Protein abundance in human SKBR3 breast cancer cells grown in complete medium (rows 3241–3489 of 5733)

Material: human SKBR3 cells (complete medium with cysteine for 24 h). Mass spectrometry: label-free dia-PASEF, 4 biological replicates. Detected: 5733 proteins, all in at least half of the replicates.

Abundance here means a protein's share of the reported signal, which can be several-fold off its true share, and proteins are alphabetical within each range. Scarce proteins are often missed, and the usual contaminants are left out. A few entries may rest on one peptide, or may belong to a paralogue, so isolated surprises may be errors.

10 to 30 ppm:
• ADD1 [P35611]
• ALPP [P05187]
• AMFR [Q9UKV5]
• ANKRD40 [Q6AI12]
• AP1G1 [O43747]
• AP2B1 [P63010]
• AP3S2 [P59780]
• APOL2 [Q9BQE5]
• APOO [Q9BUR5]
• ARAF [P10398]
• ARHGAP17 [Q68EM7]
• ARHGAP29 [Q52LW3]
• ARID2 [Q68CP9]
• ARL2BP [Q9Y2Y0]
• ARL6IP5 [O75915]
• ATN1 [P54259]
• ATP6V1D [Q9Y5K8]
• ATRIP [Q8WXE1]
• BCAR1 [P56945]
• BUD23 [O43709]
• C15orf39 [Q6ZRI6]
• CADM1 [Q9BY67]
• CCDC88C [Q9P219]
• CD55 [P08174]
• CDCA2 [Q69YH5]
• CDKN2A [P42771]
• CEP44 [Q9C0F1]
• CFAP298 [P57076]
• CIP2A [Q8TCG1]
• CIR1 [Q86X95]
• CLASRP [Q8N2M8]
• CLPTM1 [O96005]
• COG7 [P83436]
• COMMD6 [Q7Z4G1]
• COQ9 [O75208]
• CORO2A [Q92828]
• COX16 [Q9P0S2]
• CPSF3 [Q9UKF6]
• CRACDL [Q6NV74]
• CSTF2T [Q9H0L4]
• CTBP2 [P56545]
• CTCF [P49711]
• CTDP1 [Q9Y5B0]
• CYB5R1 [Q9UHQ9]
• DAB2 [P98082]
• DCAF1 [Q9Y4B6]
• DCP1A [Q9NPI6]
• DCUN1D1 [Q96GG9]
• DDX39A [O00148]
• DDX47 [Q9H0S4]
• EGFR [P00533]
• EIF4G3 [O43432]
• ELMOD2 [Q8IZ81]
• EPB41 [P11171]
• ERLIN2 [O94905]
• EXOSC8 [Q96B26]
• FAM107B [Q9H098]
• FAM110A [Q9BQ89]
• FAT1 [Q14517]
• FBLN1 [P23142]
• FRG1 [Q14331]
• FRMD8 [Q9BZ67]
• GATA2 [P23769]
• GATD1 [Q8NB37]
• GBA1 [P04062]
• GET3 [O43681]
• GGA2 [Q9UJY4]
• GINS3 [Q9BRX5]
• GLTP [Q9NZD2]
• GPATCH1 [Q9BRR8]
• GPNMB [Q14956]
• GPR39 [O43194]
• GPS2 [Q13227]
• GTF2E2 [P29084]
• GTF2H1 [P32780]
• GTF2H5 [Q6ZYL4]
• GTPBP1 [O00178]
• HELZ [P42694]
• HIP1R [O75146]
• HPDL [Q96IR7]
• HSD17B12 [Q53GQ0]
• IFT74 [Q96LB3]
• INCENP [Q9NQS7]
• INO80C [Q6PI98]
• ISOC1 [Q96CN7]
• ITSN1 [Q15811]
• JTB [O76095]
• KIAA1143 [Q96AT1]
• KIF13B [Q9NQT8]
• KIF15 [Q9NS87]
• KLF13 [Q9Y2Y9]
• KNL1 [Q8NG31]
• LENG1 [Q96BZ8]
• LIN54 [Q6MZP7]
• LONP1 [P36776]
• LRIF1 [Q5T3J3]
• LRP10 [Q7Z4F1]
• LRRC1 [Q9BTT6]
• LYPD3 [O95274]
• LYPLA2 [O95372]
• LYRM7 [Q5U5X0]
• MAP2K1 [Q02750]
• MAP7D2 [Q96T17]
• MAZ [P56270]
• MCM5 [P33992]
• MLLT1 [Q03111]
• MMAB [Q96EY8]
• MOB4 [Q9Y3A3]
• MORC3 [Q14149]
• MRFAP1 [Q9Y605]
• MRPL24 [Q96A35]
• MRPL47 [Q9HD33]
• MRPL52 [Q86TS9]
• MRPS25 [P82663]
• MRTFB [Q9ULH7]
• MTA3 [Q9BTC8]
• MTHFD2 [P13995]
• MTMR3 [Q13615]
• MTREX [P42285]
• MTURN [Q8N3F0]
• MYD88 [Q99836]
• N4BP1 [O75113]
• NAA30 [Q147X3]
• NAA50 [Q9GZZ1]
• NABP1/NABP2 [Q96AH0]
• NAE1 [Q13564]
• NCS1 [P62166]
• NDC80 [O14777]
• NDUFS1 [P28331]
• NDUFS3 [O75489]
• NFIC [P08651]
• NFKB1 [P19838]
• NFKBIB [Q15653]
• NFYC [Q13952]
• NHLRC2 [Q8NBF2]
• NOC2L [Q9Y3T9]
• NRBF2 [Q96F24]
• NRDC [O43847]
• NUP54 [Q7Z3B4]
• NUP85 [Q9BW27]
• OTUD4 [Q01804]
• PAAF1 [Q9BRP4]
• PADI2 [Q9Y2J8]
• PC [P11498]
• PCCB [P05166]
• PCF11 [O94913]
• PCYOX1 [Q9UHG3]
• PDCD2L [Q9BRP1]
• PHACTR4 [Q8IZ21]
• PIGT [Q969N2]
• PIK3C2A [O00443]
• PIP4K2C [Q8TBX8]
• PISD [Q9UG56]
• PLCB4 [Q15147]
• PLCG1 [P19174]
• POLR1A [O95602]
• POLR1H [Q9P1U0]
• POLR2H [P52434]
• PPM1H [Q9ULR3]
• PPP2R2A [P63151]
• PRKAG1 [P54619]
• PRKCI [P41743]
• PRKRA [O75569]
• PRKRIP1 [Q9H875]
• PROSER2 [Q86WR7]
• PRXL2A [Q9BRX8]
• PTCD3 [Q96EY7]
• PUM3 [Q15397]
• PYGL [P06737]
• RAB11FIP5 [Q9BXF6]
• RBBP8NL [Q8NC74]
• RBFOX2 [O43251]
• RCHY1 [Q96PM5]
• RFC1 [P35251]
• RHOT2 [Q8IXI1]
• RIC8A [Q9NPQ8]
• RILP [Q96NA2]
• RIPK2 [O43353]
• RP9 [Q8TA86]
• RPAIN [Q86UA6]
• RPAP1 [Q9BWH6]
• RPS6KA1 [Q15418]
• RSF1 [Q96T23]
• SKIC2 [Q15477]
• SLC9A1 [P19634]
• SMARCD2 [Q92925]
• SORL1 [Q92673]
• SOX13 [Q9UN79]
• SPIN1 [Q9Y657]
• SPRY4 [Q9C004]
• SRFBP1 [Q8NEF9]
• SRGAP1 [Q7Z6B7]
• SRP54 [P61011]
• SRPK1 [Q96SB4]
• STRBP [Q96SI9]
• STX10 [O60499]
• STX16 [O14662]
• STXBP5 [Q5T5C0]
• SUPV3L1 [Q8IYB8]
• SYNRG [Q9UMZ2]
• SYTL4 [Q96C24]
• TAGLN3 [Q9UI15]
• TAOK1 [Q7L7X3]
• TASOR2 [Q5VWN6]
• TBC1D22B [Q9NU19]
• TBCE [Q15813]
• TCP11L1 [Q9NUJ3]
• TDP1 [Q9NUW8]
• TDRD3 [Q9H7E2]
• TERF2IP [Q9NYB0]
• TFAP4 [Q01664]
• TGFB3 [P10600]
• THEM6 [Q8WUY1]
• THOC1 [Q96FV9]
• THOC2 [Q8NI27]
• THOP1 [P52888]
• TJAP1 [Q5JTD0]
• TMX3 [Q96JJ7]
• TOP2B [Q02880]
• TP53 [P04637]
• TP53I11 [O14683]
• TRIM24 [O15164]
• TXNRD2 [Q9NNW7]
• UBAC2 [Q8NBM4]
• UBE2B [P63146]
• UBE2G1 [P62253]
• UBE2Q1 [Q7Z7E8]
• UBE2V2 [Q15819]
• UBR5 [O95071]
• UMPS [P11172]
• UNC119B [A6NIH7]
• UNK [Q9C0B0]
• USP3 [Q9Y6I4]
• VCPIP1 [Q96JH7]
• VEZF1 [Q14119]
• VGLL4 [Q14135]
• VMA22 [Q96NT0]
• WAPL [Q7Z5K2]
• XAB2 [Q9HCS7]
• YJU2 [Q9BW85]
• YME1L1 [Q96TA2]
• ZBTB8OS [Q8IWT0]
• ZFYVE16 [Q7Z3T8]
• ZNF143 [P52747]
• ZNF24 [P17028]
• ZNF281 [Q9Y2X9]
• ZNF768 [Q9H5H4]
• ZNHIT6 [Q9NWK9]
• ZW10 [O43264]